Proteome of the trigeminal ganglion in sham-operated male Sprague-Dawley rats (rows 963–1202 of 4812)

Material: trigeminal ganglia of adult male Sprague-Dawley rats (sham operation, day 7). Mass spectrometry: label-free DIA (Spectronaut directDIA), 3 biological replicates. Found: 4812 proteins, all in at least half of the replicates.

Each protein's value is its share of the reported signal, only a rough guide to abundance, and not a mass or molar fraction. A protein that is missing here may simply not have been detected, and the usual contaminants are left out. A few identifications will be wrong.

963. Ipo5 (Importin 5) [D4A781]  0.015%
964. Mesd (LRP chaperone MESD) [Q5U2R7]  0.015%
965. Plcl1 (Inactive phospholipase C-like protein 1) [Q62688]  0.015%
966. Tmod1 (Tropomodulin 1) [A0A8I5ZKA1]  0.015%
967. Sfpq (Splicing factor proline/glutamine rich (Polypyrimidine tract binding protein associated)) [Q4KM71]  0.015%
968. Strap (Serine-threonine kinase receptor-associated protein) [Q5XIG8]  0.015%
969. Uqcrq (Cytochrome b-c1 complex subunit 8) [Q7TQ16]  0.015%
970. Flot1 (Flotillin-1) [Q9Z1E1]  0.015%
971. Map2k4 (Dual specificity mitogen-activated protein kinase kinase 4) [F1LP57]  0.015%
972. Rab4b (Ras-related protein Rab-4B) [P51146]  0.015%
973. Atad1 (Outer mitochondrial transmembrane helix translocase) [Q505J9]  0.015%
974. Pacsin1 (Protein kinase C and casein kinase substrate in neurons protein 1) [Q9Z0W5]  0.015%
975. Aco1 (Aconitase 1) [A0A8I5ZLC2]  0.015%
976. Gfus (GDP-L-fucose synthase) [G3V762]  0.015%
977. Pmpcb (Mitochondrial-processing peptidase subunit beta) [Q03346]  0.015%
978. Rcn1 (Reticulocalbin-1) [D3ZUB0]  0.015%
979. Twf1 (Twinfilin-1) [Q5RJR2]  0.015%
980. Nckap1 (Nck-associated protein 1) [P55161]  0.015%
981. Ostf1 (Osteoclast-stimulating factor 1) [Q6P686]  0.015%
982. Psma3 (Proteasome subunit alpha type-3) [P18422]  0.015%
983. Snx12 (Sorting nexin 12) [D4A719]  0.015%
984. Gnai1 (Guanine nucleotide-binding protein G(i) subunit alpha-1) [P10824]  0.015%
985. Tjp1 (Tight junction protein ZO-1) [A0A0G2K2P5]  0.015%
986. Eif5a2 (Eukaryotic translation initiation factor 5A) [G3V7J7]  0.015%
987. Slc25a13 (Electrogenic aspartate/glutamate antiporter SLC25A13, mitochondrial) [F1LZW6]  0.015%
988. Dctn1 (Dynactin subunit 1) [A0A0G2K428]  0.015%
989. Pgp (Glycerol-3-phosphate phosphatase) [D3ZDK7]  0.015%
990. Rpl18a (Large ribosomal subunit protein eL20) [P62718]  0.015%
991. Adk (Adenosine kinase) [A0A0G2JSL8]  0.015%
992. Gps1 (G protein pathway suppressor 1) [A0A0G2JT06]  0.015%
993. Myo1c (Unconventional myosin-Ic) [Q63355]  0.015%
994. Ppp1cc (Serine/threonine-protein phosphatase PP1-gamma catalytic subunit) [P63088]  0.015%
995. Cse1l (Exportin-2) [D3ZPR0]  0.015%
996. Ppp3ca (Protein phosphatase 3 catalytic subunit alpha) [P63329]  0.015%
997. Mapre1 (Microtubule-associated protein RP/EB family member 1) [Q66HR2]  0.015%
998. Xiap (E3 ubiquitin-protein ligase XIAP) [Q9R0I6]  0.015%
999. Napb (Beta-soluble NSF attachment protein) [P85969]  0.015%
1000. Ttc1 (Tetratricopeptide repeat protein 1) [Q66H09]  0.015%
1001. Dhx9 (ATP-dependent RNA helicase A) [A0A8I6ABZ7]  0.015%
1002. Ctbp2 (C-terminal-binding protein 2) [Q9EQH5]  0.015%
1003. Apoo (MICOS complex subunit) [A0A8I6A768]  0.015%
1004. Dtna (Dystrobrevin) [A0A8I5ZQM2]  0.015%
1005. Dbnl (Drebrin-like protein) [Q9JHL4]  0.015%
1006. Dusp15 (Dual specificity protein phosphatase 15) [B4F7B7]  0.015%
1007. Gsr (Glutathione reductase) [A0A8I6A0A3]  0.015%
1008. Nudt5 (ADP-sugar pyrophosphatase) [Q6AY63]  0.015%
1009. Naca (Nascent polypeptide associated complex subunit alpha) [M0R9L0]  0.015%
1010. Atxn10 (Ataxin-10) [Q9ER24]  0.015%
1011. Psmc5 (26S proteasome regulatory subunit 8) [P62198]  0.015%
1012. Prps1 (Ribose-phosphate pyrophosphokinase 1) [P60892]  0.015%
1013. Pnpo (Pyridoxine-5'-phosphate oxidase) [O88794]  0.015%
1014. Stt3a (Dolichyl-diphosphooligosaccharide--protein glycosyltransferase subunit STT3A) [A0A8I6AND0]  0.015%
1015. Cdc37 (Hsp90 co-chaperone Cdc37) [Q63692]  0.015%
1016. Syn1 (Synapsin-1) [P09951]  0.015%
1017. Pls1 (Plastin 1) [A0A0G2QC04]  0.015%
1018. Grb2 (Growth factor receptor-bound protein 2) [P62994]  0.014%
1019. Vars1 (Valine--tRNA ligase) [Q04462]  0.014%
1020. Cdh1 (Cadherin-1) [Q9R0T4]  0.014%
1021. Etfdh (Electron transfer flavoprotein-ubiquinone oxidoreductase, mitochondrial) [Q6UPE1]  0.014%
1022. Serpinc1 (Serpin family C member 1) [F7EY53]  0.014%
1023. Acss2 (Propionate--CoA ligase) [A0A8I6GJ11]  0.014%
1024. Cadm2 (Cell adhesion molecule 2) [Q1WIM2]  0.014%
1025. Aldh4a1 (Delta-1-pyrroline-5-carboxylate dehydrogenase, mitochondrial) [P0C2X9]  0.014%
1026. Cntnap1 (Contactin-associated protein 1) [P97846]  0.014%
1027. Crip2 (Cysteine-rich protein 2) [P36201]  0.014%
1028. Rpl9 (Large ribosomal subunit protein uL6) [P17077]  0.014%
1029. Ndufs8 (NADH dehydrogenase [ubiquinone] iron-sulfur protein 8, mitochondrial) [A0A8I6AL00]  0.014%
1030. Rps21 (Small ribosomal subunit protein eS21) [P05765]  0.014%
1031. Atp5pf (ATP synthase peripheral stalk subunit F6, mitochondrial) [P21571]  0.014%
1032. Tfg (Trafficking from ER to golgi regulator) [A0A0G2K9K4]  0.014%
1033. Kif1a (Kinesin-like protein KIF1A) [F1M4A4]  0.014%
1034. Psmd5 (26S proteasome non-ATPase regulatory subunit 5) [G3V8G2]  0.014%
1035. Lrpprc (Leucine-rich PPR motif-containing protein, mitochondrial) [Q5SGE0]  0.014%
1036. Sort1 (Sortilin) [O54861]  0.014%
1037. Ppp3r1 (Calcineurin subunit B type 1) [P63100]  0.014%
1038. Acyp1 (acylphosphatase) [A0A0G2K899]  0.014%
1039. Gnb4 (Guanine nucleotide-binding protein subunit beta-4) [O35353]  0.014%
1040. Fgg (Fibrinogen gamma chain) [P02680]  0.014%
1041. Fermt2 (FERM domain containing kindlin 2) [A0A0G2JWC7]  0.014%
1042. Ccar2 (Cell cycle and apoptosis regulator 2) [F1LM55]  0.014%
1043. Col12a1 (Collagen type XII alpha 1 chain) [A0A0G2KAJ7]  0.014%
1044. Rpl31 (Large ribosomal subunit protein eL31) [P62902]  0.014%
1045. A0A8I6A222  0.014%
1046. Coro1b (Coronin) [A0A8I5ZSU6]  0.014%
1047. Plpp3 (Phospholipid phosphatase 3) [P97544]  0.014%
1048. Rps27 (Small ribosomal subunit protein eS27) [Q71TY3]  0.014%
1049. Crk (Adapter molecule crk) [Q63768]  0.014%
1050. Plpbp (Pyridoxal phosphate homeostasis protein) [D3ZCA0]  0.014%
1051. Acadsb (Short/branched chain specific acyl-CoA dehydrogenase, mitochondrial) [P70584]  0.014%
1052. Rps3a (Small ribosomal subunit protein eS1) [P49242]  0.014%
1053. Plg (Plasminogen) [Q01177]  0.014%
1054. Fus (Fus RNA binding protein) [Q5PQK2]  0.014%
1055. Dctn3 (Dynactin 3-like 1) [A0A8I6ACK1]  0.014%
1056. Eci2 (Enoyl-CoA delta isomerase 2) [Q5XIC0]  0.014%
1057. Dnajc6 (Auxilin) [A0A0G2JY26]  0.014%
1058. Vtn (Aa1018) [Q7TQ11]  0.014%
1059. Srcin1 (SRC kinase signaling inhibitor 1) [A0A8I6AEP4]  0.014%
1060. Capn1 (Calpain-1 catalytic subunit) [P97571]  0.014%
1061. Iars1 (Isoleucine--tRNA ligase, cytoplasmic) [F1LS86]  0.014%
1062. Hint3 (Adenosine 5'-monophosphoramidase HINT3) [Q8K3P7]  0.014%
1063. Clip2 (CAP-GLY domain containing linker protein 2) [G3V949]  0.014%
1064. Cadm1 (Cell adhesion molecule 1) [Q6AYP5]  0.014%
1065. Snap91 (Synaptosome associated protein 91) [A0A0G2K0B6]  0.014%
1066. Hsd17b12 (Very-long-chain 3-oxoacyl-CoA reductase) [Q6P7R8]  0.014%
1067. Anxa1 (Annexin A1) [P07150]  0.014%
1068. Cadps (Calcium dependent secretion activator) [A0A8I6A5K7]  0.014%
1069. Khsrp (Far upstream element-binding protein 2) [Q99PF5]  0.014%
1070. Copb1 (Coatomer subunit beta) [P23514]  0.014%
1071. Map4k4 (non-specific serine/threonine protein kinase) [A0A0G2K7W4]  0.013%
1072. Dip2b (Disco-interacting protein 2 homolog B) [A0A0G2JY22]  0.013%
1073. Oxsr1 (Serine/threonine-protein kinase OSR1) [A0A8I5ZNK2]  0.013%
1074. Eif1b (Eukaryotic translation initiation factor 1B) [A0A8I5ZL75]  0.013%
1075. Cd38 (ADP-ribosyl cyclase/cyclic ADP-ribose hydrolase 1) [Q64244]  0.013%
1076. Pdlim1 (PDZ and LIM domain protein 1) [P52944]  0.013%
1077. Vps29 (Vacuolar protein sorting-associated protein 29) [B2RZ78]  0.013%
1078. Guk1 (Guanylate kinase) [E9PTV0]  0.013%
1079. Dhcr7 (7-dehydrocholesterol reductase) [Q9Z2Z8]  0.013%
1080. Nptn (Neuroplastin) [P97546]  0.013%
1081. Ckap5 (Cytoskeleton-associated protein 5) [A0A8I6ALB1]  0.013%
1082. Prep (Prolyl endopeptidase) [O70196]  0.013%
1083. Elavl1 (ELAV-like protein 1) [B5DF91]  0.013%
1084. Kcnj10 (ATP-sensitive inward rectifier potassium channel 10) [P49655]  0.013%
1085. Gstm7 (Glutathione S-transferase Mu 7) [P08009]  0.013%
1086. Msra (Mitochondrial peptide methionine sulfoxide reductase) [Q923M1]  0.013%
1087. Trim2 (Tripartite motif-containing protein 2) [D3ZQG6]  0.013%
1088. Xpnpep1 (X-prolyl aminopeptidase 1) [A0A0G2JV31]  0.013%
1089. Sugt1 (Protein SGT1 homolog) [B0BN85]  0.013%
1090. Glrx5 (Glutaredoxin-related protein 5, mitochondrial) [D4ADD7]  0.013%
1091. Gjb1 (Gap junction beta-1 protein) [P08033]  0.013%
1092. Slc7a5 (Large neutral amino acids transporter small subunit 1) [Q63016]  0.013%
1093. Eif3c (Eukaryotic translation initiation factor 3 subunit C) [B5DFC8]  0.013%
1094. Psmd9 (26S proteasome non-ATPase regulatory subunit 9) [Q9WTV5]  0.013%
1095. Purb (Transcriptional regulator protein Pur-beta) [Q68A21]  0.013%
1096. Prkacb (cAMP-dependent protein kinase catalytic subunit beta) [P68182]  0.013%
1097. Fabp3 (Fatty acid-binding protein, heart) [P07483]  0.013%
1098. Ndufb5 (NADH dehydrogenase [ubiquinone] 1 beta subcomplex subunit 5, mitochondrial) [D4A565]  0.013%
1099. Rpl23a (Large ribosomal subunit protein uL23) [P62752]  0.013%
1100. Ctnna1 (Catenin alpha-1) [Q5U302]  0.013%
1101. Ist1 (IST1 homolog) [Q568Z6]  0.013%
1102. Pmm2 (Phosphomannomutase) [F7F1X7]  0.013%
1103. Psmd4 (26S proteasome non-ATPase regulatory subunit 4) [A6K2U1]  0.013%
1104. Ech1 (Delta(3,5)-Delta(2,4)-dienoyl-CoA isomerase, mitochondrial) [Q62651]  0.013%
1105. Sgta (Small glutamine-rich tetratricopeptide repeat-containing protein alpha) [O70593]  0.013%
1106. Sarm1 (NAD(+) hydrolase SARM1) [D3ZUM2]  0.013%
1107. Ndufs4 (NADH dehydrogenase [ubiquinone] iron-sulfur protein 4, mitochondrial) [Q5XIF3]  0.013%
1108. Nek7 (Serine/threonine-protein kinase Nek7) [D3ZBE5]  0.013%
1109. Vps26a (Vacuolar protein sorting-associated protein 26A) [Q6AY86]  0.013%
1110. Ssr4 (Translocon-associated protein subunit delta) [Q07984]  0.013%
1111. Gabarapl1 (Gamma-aminobutyric acid receptor-associated protein-like 1) [Q0VGK0]  0.013%
1112. Lysmd2 (LysM and putative peptidoglycan-binding domain-containing protein 2) [A0A8J8XSR6]  0.013%
1113. Col2a1 (Collagen alpha-1(II) chain) [P05539]  0.013%
1114. Agt (Angiotensinogen) [P01015]  0.013%
1115. Mpst (3-mercaptopyruvate sulfurtransferase) [P97532]  0.013%
1116. Serpinb1a (Leukocyte elastase inhibitor A) [Q4G075]  0.013%
1117. Gpd1l (Glycerol-3-phosphate dehydrogenase [NAD(+)]) [D3ZAP9]  0.013%
1118. Fga (Fibrinogen alpha chain) [P06399]  0.013%
1119. Ephx1 (Epoxide hydrolase 1) [P07687]  0.013%
1120. Cttn (Src substrate cortactin) [A0A140TAH0]  0.013%
1121. A0A8I6A5Y0  0.013%
1122. Gdap1 (Ganglioside-induced differentiation-associated protein 1) [D4A5X7]  0.013%
1123. Bcat2 (Branched-chain-amino-acid aminotransferase, mitochondrial) [O35854]  0.013%
1124. Pgls (6-phosphogluconolactonase) [P85971]  0.013%
1125. Dao (D-amino-acid oxidase) [O35078]  0.013%
1126. Septin5 (Septin-5) [Q9JJM9]  0.013%
1127. Adam23 (ADAM metallopeptidase domain 23) [A0A8I6AMQ9]  0.013%
1128. Psmd3 (26S proteasome non-ATPase regulatory subunit 3) [A6HIT6]  0.013%
1129. Cpq (Carboxypeptidase Q) [Q6IRK9]  0.013%
1130. Eif5a (Eukaryotic translation initiation factor 5A-1) [Q3T1J1]  0.013%
1131. Letm1 (Mitochondrial proton/calcium exchanger protein) [Q5XIN6]  0.012%
1132. Ndufb4 (NADH dehydrogenase [ubiquinone] 1 beta subcomplex subunit 4) [A0A8I5ZPY8]  0.012%
1133. Rps10 (Small ribosomal subunit protein eS10) [P63326]  0.012%
1134. Lrp1 (Prolow-density lipoprotein receptor-related protein 1) [G3V928]  0.012%
1135. Lsm3 (U6 snRNA-associated Sm-like protein LSm3) [D4A7U6]  0.012%
1136. Asah1 (Acid ceramidase) [Q6P7S1]  0.012%
1137. Ermp1 (Endoplasmic reticulum metallopeptidase 1) [Q6UPR8]  0.012%
1138. Tbc1d17 (TBC1 domain family member 17) [A6JAS9]  0.012%
1139. Galk1 (Galactokinase) [A0A8I6ARU6]  0.012%
1140. Cntf (Ciliary neurotrophic factor) [P20294]  0.012%
1141. Farp1 (FERM, ARHGEF and pleckstrin domain-containing protein 1) [F1LYQ8]  0.012%
1142. Rala (Ras-related protein Ral-A) [P63322]  0.012%
1143. Fntb (Protein farnesyltransferase subunit beta) [Q02293]  0.012%
1144. Ube2d3 (Ubiquitin-conjugating enzyme E2 D3) [P61078]  0.012%
1145. Ptprd (protein-tyrosine-phosphatase) [A0A8I6A789]  0.012%
1146. Map2k1 (Dual specificity mitogen-activated protein kinase kinase 1) [Q01986]  0.012%
1147. Ap1g1 (AP-1 complex subunit gamma) [A0A8I5Y697]  0.012%
1148. Hnrnpul2 (Heterogeneous nuclear ribonucleoprotein U-like 2) [D4ABT8]  0.012%
1149. A0A8I5ZQN1  0.012%
1150. Stxbp3 (Syntaxin binding protein 3) [A0A8I6AMM9]  0.012%
1151. Fabp4 (Fatty acid-binding protein, adipocyte) [P70623]  0.012%
1152. Ca14 (Carbonic anhydrase 14) [A0A8I6A8W4]  0.012%
1153. Hmgb1 (High mobility group protein B1) [P63159]  0.012%
1154. Znrd2 (Zinc ribbon domain containing 2) [D3ZG88]  0.012%
1155. Esyt1 (Extended synaptotagmin-1) [A0A0G2JXJ7]  0.012%
1156. Abcd3 (ATP-binding cassette sub-family D member 3) [P16970]  0.012%
1157. Cnpy2 (Canopy FGF signaling regulator 2) [A0JN30]  0.012%
1158. Psma5 (Proteasome subunit alpha type-5) [P34064]  0.012%
1159. Farp2 (FERM, ARHGEF and pleckstrin domain-containing protein 2) [D3ZFK8]  0.012%
1160. Ppp2r2a (Serine/threonine-protein phosphatase 2A 55 kDa regulatory subunit B alpha isoform) [P36876]  0.012%
1161. Idh3g (Isocitrate dehydrogenase [NAD] subunit, mitochondrial) [A0A8I6GDC1]  0.012%
1162. Matr3 (Matrin-3) [P43244]  0.012%
1163. Syt2 (Synaptotagmin-2) [P29101]  0.012%
1164. Pcyt2 (Ethanolamine-phosphate cytidylyltransferase) [O88637]  0.012%
1165. Gca (Grancalcin) [A0A8I5ZL87]  0.012%
1166. Rab10 (small monomeric GTPase) [Q5RKJ9]  0.012%
1167. Pdhx (Dihydrolipoamide acetyltransferase component of pyruvate dehydrogenase complex) [A0A0G2JZH8]  0.012%
1168. Dclk1 (Serine/threonine-protein kinase DCLK1) [A0A8I5ZWQ8]  0.012%
1169. Dmtn (Dematin) [A0A8I5ZXT2]  0.012%
1170. Eif3a (Eukaryotic translation initiation factor 3 subunit A) [Q1JU68]  0.012%
1171. Ahcyl2 (Adenosylhomocysteinase-like 2) [D3ZWL6]  0.012%
1172. Sntb1 (Beta-1-syntrophin) [D3ZWC6]  0.012%
1173. Ctnna2 (Catenin alpha-2) [A0A0G2JYF7]  0.012%
1174. C19h1orf198 (Similar to human chromosome 1 open reading frame 198) [D3ZY47]  0.012%
1175. Arpc5 (Actin-related protein 2/3 complex subunit 5) [Q4KLF8]  0.012%
1176. Plekhb1 (Plekhb1 protein) [A6I6R1]  0.012%
1177. Uap1 (UDP-N-acetylglucosamine pyrophosphorylase 1) [D3ZF39]  0.012%
1178. Trim28 (Transcription intermediary factor 1-beta) [O08629]  0.012%
1179. Clasp1 (Cytoplasmic linker associated protein 1) [F1LNR0]  0.012%
1180. Mvk (Mevalonate kinase) [P17256]  0.012%
1181. Psmb4 (Proteasome subunit beta type-4) [G3V8U9]  0.012%
1182. Eif2s2 (Eukaryotic translation initiation factor 2 subunit 2) [A6KI11]  0.012%
1183. Lsamp (Limbic system-associated membrane protein) [Q62813]  0.012%
1184. Vps4a (Vacuolar protein sorting-associated protein 4A) [Q793F9]  0.012%
1185. Dip2c (Disco-interacting protein 2 homolog C) [A0A8I6G2N3]  0.012%
1186. Coro1a (Coronin-1A) [Q91ZN1]  0.012%
1187. Kif5c (Kinesin heavy chain isoform 5C) [P56536]  0.012%
1188. Tmt1a (Thiol methyltransferase 1A) [Q3KRE2]  0.012%
1189. Ndufa7 (NADH dehydrogenase [ubiquinone] 1 alpha subcomplex subunit 7) [A9UMV9]  0.012%
1190. Hsdl2 (Hydroxysteroid dehydrogenase-like protein 2) [Q4V8F9]  0.012%
1191. Galc (Galactocerebrosidase) [A0A8I6AML4]  0.012%
1192. Sbf1 (SET binding factor 1) [M0RAP5]  0.012%
1193. Oga (Protein O-GlcNAcase) [Q8VIJ5]  0.012%
1194. Sec24c (SEC24 homolog C, COPII coat complex component) [A0A0G2JZF0]  0.012%
1195. Rps26 (Small ribosomal subunit protein eS26) [P62856]  0.012%
1196. Arsa (Arylsulfatase A) [Q32KK2]  0.011%
1197. Sec31a (Protein transport protein Sec31A) [Q9Z2Q1]  0.011%
1198. Mat2b (Methionine adenosyltransferase 2 subunit beta) [Q5U2R0]  0.011%
1199. Ethe1 (Persulfide dioxygenase ETHE1, mitochondrial) [A6J903]  0.011%
1200. Alg2 (Alpha-1,3/1,6-mannosyltransferase ALG2) [G3V6U3]  0.011%
1201. Rab13 (Ras-related protein Rab-13) [P35286]  0.011%
1202. Atp6v0a1 (V-type proton ATPase 116 kDa subunit a 1) [P25286]  0.011%